== Leucine-rich repeat receptor-like serine/threonine/tyrosine-protein kinase SOBIR1 (SOBIR1) in Arabidopsis thaliana [Q9SKB2] ==

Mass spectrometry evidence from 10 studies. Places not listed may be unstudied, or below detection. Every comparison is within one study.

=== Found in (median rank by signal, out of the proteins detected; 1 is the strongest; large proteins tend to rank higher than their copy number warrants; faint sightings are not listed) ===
- whole plant | no. 2500 of 5500 (4 studies, 950 to 4200)

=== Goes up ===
- leaves of mature rosette of Arabidopsis thaliana; ciaf1-1 mutant vs wild type Col-0: 1.4x (n=2)
- leaves of 28-day-old Arabidopsis thaliana plants; pNHP1 line vs wild type: 3.5x (n=3)
- leaves of 28-day-old Arabidopsis thaliana plants; pNHP2 line vs wild type: 3.5x (n=3)
- 12-day-old Arabidopsis thaliana seedlings; snap33-1 mutant vs wild type: 4.3x (n=3)
- Arabidopsis thaliana Col-0 plants; nitrogen starvation vs control with nitrogen: quantified only in nitrogen starvation (n=4)
- Arabidopsis thaliana plants; nitrogen starvation vs control with nitrogen, in atg7 knockout: quantified only in atg7 N starvation (n=4)
- Arabidopsis thaliana plants; nitrogen starvation vs control with nitrogen, in atg8 nine-gene mutant: quantified only in atg8 N starvation (n=4)

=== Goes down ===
- 8-day-old dark-grown seedlings of Arabidopsis thaliana; lon1-1 mutant vs wild type Col-0: 1.6x (n=3)

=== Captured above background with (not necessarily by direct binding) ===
- GFP-trap pull-downs from rosette leaves of Arabidopsis thaliana 6 h after Pf0-1 avrRps4 infiltration; YFP-PAD4 pull-down vs YFP alone: 2.4x (n=4)
- anti-GFP pull-downs from leaves of adult Arabidopsis thaliana plants inoculated with Pseudomonas syringae pv. tomato DC3000 (HopZ1a); YFP-RH3 pull-down vs untransformed control, Pst DC3000 (HopZ1a) inoculated: quantified only in RH3 HopZ1a (n=3)